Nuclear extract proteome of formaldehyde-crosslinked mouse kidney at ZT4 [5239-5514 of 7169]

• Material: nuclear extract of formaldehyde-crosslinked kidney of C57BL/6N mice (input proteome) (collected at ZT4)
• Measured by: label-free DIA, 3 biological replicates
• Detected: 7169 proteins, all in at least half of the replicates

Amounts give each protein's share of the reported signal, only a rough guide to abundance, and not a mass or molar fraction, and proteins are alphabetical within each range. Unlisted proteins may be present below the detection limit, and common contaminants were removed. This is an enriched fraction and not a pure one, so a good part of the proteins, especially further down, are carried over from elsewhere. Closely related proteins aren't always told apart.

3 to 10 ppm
2310022A10Rik (Isoform of Q8R3Y5, RIKEN cDNA 2310022A10 gene); Abca2 (ATP-binding cassette sub-family A member 2): known location: endosome membrane and lysosome; Abcb1a (ATP-dependent translocase ABCB1): known location: cell membrane and apical cell membrane; Abcc6 (ATP-binding cassette sub-family C member 6): known location: basolateral cell membrane and basal cell membrane; Adamtsl5 (ADAMTS-like 5); Adap2 (Arf-GAP with dual PH domain-containing protein 2): known location: cytoplasm and cell membrane; Adgre5 (Adhesion G protein-coupled receptor E5): known location: cell membrane and secreted; Ado (2-aminoethanethiol dioxygenase); Adprs (ADP-ribosylhydrolase ARH3): known location: nucleus and cytoplasm; Aktip (AKT-interacting protein): known location: cytoplasm and cell membrane; Alg5 (Dolichyl-phosphate beta-glucosyltransferase): known location: endoplasmic reticulum; Ap1ar (AP1AR); Appl2 (DCC-interacting protein 13-beta): known location: early endosome membrane and nucleus; Arid2 (AT-rich interactive domain-containing protein 2): known location: nucleus; Arl6ip5 (PRA1 family protein 3): known location: endoplasmic reticulum and cell membrane; Asap1 (Arf-GAP with SH3 domain, ANK repeat and PH domain-containing protein 1): known location: cytoplasm and membrane.
Atad5 (ATPase family AAA domain-containing protein 5): known location: nucleus; Atg101 (Autophagy-related protein 101): known location: cytoplasm and preautophagosomal structure; Atg2b (Autophagy-related protein 2 homolog B): known location: preautophagosomal structure membrane and lipid droplet; Atg4b (Cysteine protease ATG4B): known location: cytoplasm and cytosol; Atg7 (Ubiquitin-like modifier-activating enzyme ATG7): known location: cytoplasm and preautophagosomal structure; Atp11c (Phospholipid-transporting ATPase 11C): known location: cell membrane and endoplasmic reticulum; Atxn1l (Ataxin-1-like): known location: nucleus and cell projection; Azi2 (5-azacytidine-induced protein 2): known location: cytoplasm; BC034090 (cDNA sequence BC034090); Bin2 (Bridging integrator 2): known location: cytoplasm and cell projection; Bmi1 (Polycomb complex protein BMI-1): known location: nucleus and cytoplasm; Bmpr2 (Bone morphogenetic protein receptor type-2): known location: cell membrane; Bnip2 (BCL2/adenovirus E1B 19 kDa protein-interacting protein 2): known location: cytoplasm and perinuclear region; Bysl (Bystin): known location: cytoplasm and nucleus; C8g (Complement component C8 gamma chain): known location: secreted and target cell membrane; Cacul1 (CDK2-associated and cullin domain-containing protein 1).
Cage1 (Cancer-associated gene 1 protein homolog); Card14 (Caspase recruitment domain-containing protein 14): known location: cytoplasm; Carm1 (Histone-arginine methyltransferase CARM1): known location: nucleus and cytoplasm; Ccdc180 (Coiled-coil domain containing 180); Ccdc85b (Coiled-coil domain-containing protein 85B): known location: nucleus and cytoplasm; Ccdc88c (Protein Daple): known location: cytoplasm and cell junction; Ccz1 (Vacuolar fusion protein CCZ1 homolog): known location: lysosome; Cd44 (CD44 antigen): known location: cell membrane and cell projection; Cdc123 (Translation initiation factor eIF2 assembly protein): known location: cytoplasm; Cdhr2 (Cadherin-related family member 2): known location: apical cell membrane and cell projection; Cdk12 (Cyclin-dependent kinase 12): known location: nucleus; Cdpf1 (Cysteine-rich DPF motif domain-containing protein 1); Cebpb (CCAAT/enhancer-binding protein beta): known location: nucleus and cytoplasm; Ces2e (Pyrethroid hydrolase Ces2e): known location: microsome; Chmp4c (Charged multivesicular body protein 4c): known location: cytoplasm and cytosol; Clk3 (Dual specificity protein kinase CLK3): known location: nucleus and cytoplasm.
Cnot11 (CCR4-NOT transcription complex subunit 11): known location: cytoplasm and nucleus; Cnst (Consortin): known location: cell membrane and Golgi; Coa6 (Cytochrome c oxidase assembly factor 6 homolog): known location: mitochondrion; Col6a6 (Collagen alpha-6(VI) chain): known location: secreted and extracellular space; Colec12 (Collectin-12): known location: membrane; Cox20 (Cytochrome c oxidase assembly protein COX20, mitochondrial): known location: mitochondrion; Cuedc1 (CUE domain-containing protein 1); Cyld (Ubiquitin carboxyl-terminal hydrolase CYLD): known location: cytoplasm and perinuclear region; Cyp2c23 (Cytochrome P450 2C44): known location: endoplasmic reticulum and microsome membrane; Cyp2d12 (Isoform of Q8BVD2, Cyp2d12 protein); Daam1 (Disheveled-associated activator of morphogenesis 1): known location: cytoplasm and cytoskeleton; Dapk1 (Death-associated protein kinase 1); Dda1 (DET1- and DDB1-associated protein 1); Ddx20 (Probable ATP-dependent RNA helicase DDX20): known location: cytoplasm and nucleus; Dhodh (Dihydroorotate dehydrogenase (quinone), mitochondrial): known location: mitochondrion; Dhrs7 (Dehydrogenase/reductase SDR family member 7): known location: endoplasmic reticulum.
Dhx16 (RNA helicase); Dimt1 (Dimethyladenosine transferase): known location: nucleus and nucleoplasm; Dnm1 (Dynamin-1): known location: cell membrane and membrane; Dpp9 (Dipeptidyl peptidase 9): known location: cytoplasm and cytosol; Dusp12 (Dual specificity protein phosphatase 12): known location: nucleus and cytoplasm; Eed (Polycomb protein EED): known location: nucleus and chromosome; Efemp1 (EGF-containing fibulin-like extracellular matrix protein 1): known location: secreted and extracellular space; Eif2d (Eukaryotic translation initiation factor 2D): known location: cytoplasm; Eif4enif1 (Eukaryotic translation initiation factor 4E transporter): known location: cytoplasm and nucleus; Eml1 (Echinoderm microtubule-associated protein-like 1): known location: cytoplasm and perinuclear region; Eml4 (Echinoderm microtubule-associated protein-like 4): known location: cytoplasm and cytoskeleton; Engase (Cytosolic endo-beta-N-acetylglucosaminidase): known location: cytoplasm and cytosol; Eps8l1 (Epidermal growth factor receptor kinase substrate 8-like protein 1): known location: cytoplasm; Ercc1 (DNA excision repair protein ERCC-1): known location: nucleus; Ercc4 (DNA repair endonuclease XPF): known location: nucleus and chromosome; Esf1 (ESF1 homolog): known location: nucleus and nucleolus.
Exosc8 (Exosome complex component RRP43): known location: cytoplasm and nucleus; Fam104a (Family with sequence similarity 104, member A); Fam171a1 (Family with sequence similarity 171, member A1); Fam221a (Protein FAM221A); Fam241b (Protein FAM241B): known location: membrane; Fam76a (Protein FAM76A); Fam89b (Leucine repeat adapter protein 25): known location: cytoplasm and cell projection; Fchsd2 (F-BAR and double SH3 domains protein 2): known location: cytoplasm and cell junction; Fgd5 (FYVE, RhoGEF and PH domain-containing protein 5): known location: cytoplasm and cytoskeleton; Fhip1b (FHF complex subunit HOOK-interacting protein 1B); Foxn3 (Forkhead box protein N3): known location: nucleus; Foxred1 (FAD-dependent oxidoreductase domain-containing protein 1): known location: mitochondrion; Ggps1 (Geranylgeranyl pyrophosphate synthase): known location: cytoplasm and perinuclear region; Glt1d1 (Glycosyltransferase 1 domain-containing protein 1): known location: secreted; Gnpnat1 (Glucosamine 6-phosphate N-acetyltransferase): known location: Golgi and endosome membrane; Gpsm3 (G-protein-signaling modulator 3): known location: cytoplasm.
Gsdme (Gasdermin-E): known location: cell membrane and cytoplasm; Gstm4 (Glutathione S-transferase Mu 4): known location: cytoplasm; Guf1 (Translation factor Guf1, mitochondrial): known location: mitochondrion; Hbs1l (HBS1-like protein): known location: cytoplasm; Heatr1 (HEAT repeat-containing protein 1); Heatr5a (HEAT repeat-containing protein 5A); Hk2 (Hexokinase-2): known location: mitochondrion and cytoplasm; Hltf (Helicase-like transcription factor): known location: cytoplasm and nucleus; Hoxa7 (Homeobox protein Hox-A7): known location: nucleus; Hoxa9/Hoxd10/Hoxc10/… (Homeobox protein Hox-A9): known location: nucleus and cytoplasm; Hpf1 (Histone PARylation factor 1): known location: chromosome and nucleus; Hpn (Serine protease hepsin): known location: apical cell membrane and cell membrane; Hps3 (BLOC-2 complex member HPS3): known location: cytoplasm and cytosol; Icam1 (Intercellular adhesion molecule 1): known location: membrane; Ift74 (Intraflagellar transport protein 74 homolog): known location: cell projection and cilium; Igf2bp3 (Insulin-like growth factor 2 mRNA-binding protein 3): known location: nucleus and cytoplasm.
Ikbkb (Inhibitor of nuclear factor kappa-B kinase subunit beta): known location: cytoplasm and nucleus; Ikzf5 (Zinc finger protein Pegasus): known location: nucleus; Il16 (Pro-interleukin-16): known location: secreted and cytoplasm; Imp3 (U3 small nucleolar ribonucleoprotein protein IMP3): known location: nucleus and nucleolus; Impact (Protein IMPACT): known location: cytoplasm; IntS13 (Integrator complex subunit 13): known location: nucleus and cytoplasm; Ipo9 (Importin-9): known location: cytoplasm and nucleus; Irgq (Immunity-related GTPase family Q protein): known location: lysosome and cytoplasmic vesicle; Itgb6 (Integrin beta-6): known location: cell membrane and cell junction; Jam2 (Junctional adhesion molecule B): known location: cell membrane and cell junction; Kif16b (Kinesin-like protein KIF16B): known location: cytoplasm and cytoskeleton; Kif1b (Kinesin-like protein KIF1B): known location: cytoplasm and cytoskeleton; Kin (DNA/RNA-binding protein KIN17): known location: nucleus and cytoplasm; Kynu (Kynureninase): known location: cytoplasm and cytosol; Lama3 (Laminin subunit alpha-3): known location: secreted and extracellular space; Lhx5/Lhx1 (LIM/homeobox protein Lhx5): known location: nucleus.
Lig3 (DNA ligase 3): known location: nucleus; Lipt1 (Lipoyl amidotransferase LIPT1, mitochondrial): known location: mitochondrion; Lrg1 (Leucine-rich HEV glycoprotein); Lrrc41 (Leucine-rich repeat-containing protein 41); Lrrc8a (Volume-regulated anion channel subunit LRRC8A): known location: cell membrane and lysosome; Lyrm9 (LYR motif-containing protein 9); Magi1 (Membrane-associated guanylate kinase, WW and PDZ domain-containing protein 1): known location: cytoplasm and cell membrane; Map7d1 (MAP7 domain-containing protein 1): known location: cytoplasm and cytoskeleton; Masp2 (Mannan-binding lectin serine protease 2): known location: secreted; Mcmbp (Mini-chromosome maintenance complex-binding protein): known location: nucleus; Mettl13 (eEF1A lysine and N-terminal methyltransferase): known location: cytoplasm and nucleus; Mical3 ([F-actin]-monooxygenase MICAL3): known location: cytoplasm and cell cortex; Mnat1 (CDK-activating kinase assembly factor MAT1): known location: nucleus; Mpv17l (Mpv17-like protein): known location: peroxisome and cytoplasm; Mrc2 (C-type mannose receptor 2): known location: membrane; Mrfap1 (MORF4 family-associated protein 1): known location: nucleus and cytoplasm.
Mrgbp (MRG/MORF4L-binding protein): known location: nucleus; Mycbp2 (E3 ubiquitin-protein ligase MYCBP2): known location: nucleus and cell projection; Myo7a (Unconventional myosin-VIIa): known location: cytoplasm and cell cortex; Naa16 (N-alpha-acetyltransferase 16, NatA auxiliary subunit); Nanp (N-acylneuraminate-9-phosphatase); Nat10 (RNA cytidine acetyltransferase): known location: nucleus and nucleolus; Nck1 (SH2/SH3 adapter protein Nck1): known location: cytoplasm and endoplasmic reticulum; Ncoa3 (Nuclear receptor coactivator 3): known location: cytoplasm and nucleus; Ncor2 (Nuclear receptor corepressor 2): known location: nucleus; Nexn (Nexilin): known location: cytoplasm and cytoskeleton; Nfkb2 (Nuclear factor NF-kappa-B p100 subunit): known location: nucleus and cytoplasm; Nfxl1 (Nuclear transcription factor, X-box binding-like 1); Ngef (Ephexin-1): known location: cytoplasm and membrane; Nhsl1 (NHS-like protein 1); Nip7 (60S ribosome subunit biogenesis protein NIP7 homolog): known location: nucleus and nucleolus; Nme7 (Nucleoside diphosphate kinase homolog 7): known location: cytoplasm and cytoskeleton.
Npr1 (Atrial natriuretic peptide receptor 1): known location: membrane; Nrbf2 (Nuclear receptor-binding factor 2): known location: nucleus and cytoplasm; Nrf1 (Nuclear respiratory factor 1): known location: nucleus; Nrm (Nurim): known location: nucleus; Nsun4 (5-cytosine rRNA methyltransferase NSUN4): known location: mitochondrion; Osbpl2 (Oxysterol-binding protein-related protein 2): known location: cytoplasm and cytosol; Osgep (tRNA N6-adenosine threonylcarbamoyltransferase): known location: cytoplasm and nucleus; Pank4 (4'-phosphopantetheine phosphatase): known location: cytoplasm; Pbx1 (Pre-B-cell leukemia transcription factor 1): known location: nucleus; Pcolce (Procollagen C-endopeptidase enhancer 1): known location: secreted; Pex11b (Peroxisomal membrane protein 11B): known location: peroxisome; Pex12 (Peroxisome assembly protein 12): known location: peroxisome; Phldb1 (Pleckstrin homology-like domain family B member 1); Pik3c3 (Phosphatidylinositol 3-kinase catalytic subunit type 3): known location: midbody and late endosome; Plgrkt (Plasminogen receptor (KT)): known location: cell membrane; Pnpla7 (Patatin-like phospholipase domain-containing protein 7): known location: endoplasmic reticulum and lipid droplet.
Podn (Podocan): known location: secreted and extracellular space; Pogz (Pogo transposable element with ZNF domain): known location: nucleus and chromosome; Pop7 (Ribonuclease P protein subunit p20): known location: nucleus and nucleolus; Ppp1r16b (Protein phosphatase 1 regulatory inhibitor subunit 16B): known location: cell membrane and nucleus; Ppp2r1b (Serine/threonine-protein phosphatase 2A 65 kDa regulatory subunit A beta isoform); Ppp2r2d (Serine/threonine-protein phosphatase 2A 55 kDa regulatory subunit B delta isoform): known location: cytoplasm; Prorp (Mitochondrial ribonuclease P catalytic subunit): known location: mitochondrion; Prpf18 (Pre-mRNA-splicing factor 18): known location: nucleus; Prr12 (Proline-rich protein 12): known location: nucleus and postsynaptic density; Psmb10 (Proteasome subunit beta type-10): known location: cytoplasm and nucleus; Ptcd2 (Pentatricopeptide repeat-containing protein 2, mitochondrial): known location: mitochondrion; Ptk2b (Protein-tyrosine kinase 2-beta): known location: cytoplasm and perinuclear region; Ptpn12 (Tyrosine-protein phosphatase non-receptor type 12): known location: cytoplasm and cell junction; Pum3 (Pumilio homolog 3): known location: nucleus and nucleolus; R3hdm1 (R3H domain containing 1); Rab8b (Ras-related protein Rab-8B): known location: cell membrane and cytoplasmic vesicle.
Ralbp1 (RalA-binding protein 1): known location: cell membrane and cytoplasm; Rasa1 (RAS p21 protein activator 1); Rasal2 (Isoform of E9PW37, RAS protein activator like 2); Rbsn (Rabenosyn-5): known location: cell membrane and early endosome membrane; Rcc1l (RCC1-like G exchanging factor-like protein): known location: mitochondrion; Repin1 (DNA-binding protein REPIN1): known location: nucleus and cytoplasm; Retnlg (Resistin-like gamma): known location: secreted; Rfc5 (Replication factor C subunit 5): known location: nucleus; Rfx1 (MHC class II regulatory factor RFX1): known location: nucleus; Rgcc (Regulator of cell cycle RGCC): known location: cytoplasm and nucleus; Rgs10 (Regulator of G-protein signaling 10): known location: cytoplasm and cytosol; Rhbdf2 (Inactive rhomboid protein 2): known location: endoplasmic reticulum; Rif1 (Telomere-associated protein RIF1): known location: nucleus and chromosome; Riok3 (Serine/threonine-protein kinase RIO3): known location: cytoplasm; Rnaseh2b (Ribonuclease H2 subunit B): known location: nucleus; Rnf31 (E3 ubiquitin-protein ligase RNF31): known location: cytoplasm.
Rp1 (Oxygen-regulated protein 1): known location: cytoplasm and cytoskeleton; Rpap1 (RNA polymerase II-associated protein 1): known location: nucleus; Rps6kb2 (Ribosomal protein S6 kinase beta-2): known location: cytoplasm and nucleus; Rrp36 (Ribosomal RNA processing protein 36 homolog): known location: nucleus and nucleolus; Rufy2 (RUN and FYVE domain-containing protein 2): known location: nucleus; Sash1 (SAM and SH3 domain-containing protein 1): known location: cytoplasm; Sav1 (Protein salvador homolog 1): known location: nucleus and cytoplasm; Sde2 (Splicing regulator SDE2): known location: nucleus and cytoplasm; Sema4b (Semaphorin-4B): known location: membrane; Sema4d (Semaphorin-4D): known location: cell membrane; Setd2 (Histone-lysine N-methyltransferase SETD2): known location: nucleus and chromosome; Sfxn5 (Sideroflexin-5): known location: mitochondrion; Sh3bp5 (SH3 domain-binding protein 5): known location: cytoplasmic vesicle membrane and mitochondrion; Sipa1 (Signal-induced proliferation-associated protein 1): known location: nucleus and cytoplasm; Slc12a4 (Solute carrier family 12 member 4): known location: cell membrane; Slc22a6 (Solute carrier family 22 member 6): known location: basolateral cell membrane and basal cell membrane.
Slc25a51 (Mitochondrial nicotinamide adenine dinucleotide transporter SLC25A51): known location: mitochondrion; Slc30a5 (Proton-coupled zinc antiporter SLC30A5): known location: Golgi and cytoplasmic vesicle; Slc67a1 (Solute carrier family 22 member 18): known location: apical cell membrane; Smtnl2 (Smoothelin-like protein 2); Smurf2 (E3 ubiquitin-protein ligase SMURF2): known location: nucleus and cytoplasm; Snx24 (Sorting nexin-24): known location: cytoplasmic vesicle membrane; Sp2 (Transcription factor Sp2): known location: nucleus; Stard4 (StAR-related lipid transfer protein 4); Stbd1 (Starch-binding domain-containing protein 1): known location: preautophagosomal structure membrane and endoplasmic reticulum; Stom (Stomatin): known location: cell membrane and cytoplasm; Stradb (STE20-related kinase adapter protein beta): known location: nucleus and cytoplasm; Sytl2 (Synaptotagmin-like protein 2): known location: melanosome membrane and cell membrane; Tapt1 (Transmembrane anterior posterior transformation protein 1): known location: cytoplasm and cytoskeleton; Tdrd7 (Tudor domain-containing protein 7): known location: cytoplasm; Tdrp (Testis development-related protein): known location: nucleus and cytoplasm; Tek (Angiopoietin-1 receptor): known location: cell membrane and cell junction.
Tgtp2/Tgtp1 (T-cell-specific guanine nucleotide triphosphate-binding protein 2): known location: cytoplasm and endoplasmic reticulum; Th (Tyrosine 3-monooxygenase): known location: cytoplasm and perinuclear region; Tjap1 (Tight junction-associated protein 1): known location: Golgi and cell junction; Tmcc1 (Transmembrane and coiled-coil domains protein 1): known location: endoplasmic reticulum; Tmed3 (Transmembrane emp24 domain-containing protein 3): known location: endoplasmic reticulum and Golgi; Tmem120a (Transmembrane protein 120A): known location: cell membrane and nucleus; Tmem143 (Transmembrane protein 143): known location: membrane; Tmem256 (Transmembrane protein 256): known location: membrane; Tnc (Tenascin): known location: secreted and extracellular space; Top3b (DNA topoisomerase 3-beta-1); Tor2a (Torsin-2A): known location: endoplasmic reticulum; Tpd52l1 (Tumor protein D53); Trappc11 (Trafficking protein particle complex subunit 11): known location: Golgi; Trappc2l (Trafficking protein particle complex subunit 2-like protein): known location: cytoplasm and perinuclear region; Trit1 (tRNA dimethylallyltransferase): known location: mitochondrion and cytoplasm; Trps1 (Zinc finger transcription factor Trps1): known location: nucleus.
Tsc2 (Tuberin): known location: lysosome and cytoplasm; Tspan14 (Tetraspanin-14): known location: cell membrane; Tspan9 (Tetraspanin-9): known location: membrane; Tuba8 (Tubulin alpha-8 chain): known location: cytoplasm and cytoskeleton; Tubgcp2 (Gamma-tubulin complex component 2): known location: cytoplasm and cytoskeleton; Txlng (Gamma-taxilin): known location: nucleus and cytoplasm; Ubac2 (Ubiquitin-associated domain-containing protein 2): known location: endoplasmic reticulum; Ulk3 (Serine/threonine-protein kinase ULK3): known location: cytoplasm; Use1 (Vesicle transport protein USE1): known location: endoplasmic reticulum; Usp32 (Ubiquitin carboxyl-terminal hydrolase 32): known location: Golgi; Usp6nl (USP6 N-terminal-like protein): known location: Golgi and cytoplasmic vesicle; Vasn (Vasorin): known location: membrane; Vegfa (Vascular endothelial growth factor A, long form): known location: cytoplasm and nucleus; Vps13c (Intermembrane lipid transfer protein VPS13C): known location: mitochondrion and lipid droplet; Wiz (Protein Wiz): known location: nucleus; Xpot (Exportin-T): known location: nucleus and cytoplasm.
Xxylt1 (Xyloside xylosyltransferase 1): known location: endoplasmic reticulum; Zfyve26 (Zinc finger FYVE domain-containing protein 26): known location: cytoplasm and cytoskeleton; Zmiz1 (Zinc finger MIZ domain-containing protein 1): known location: nucleus and nucleoplasm; Zmynd11 (Zinc finger MYND domain-containing protein 11): known location: nucleus and chromosome.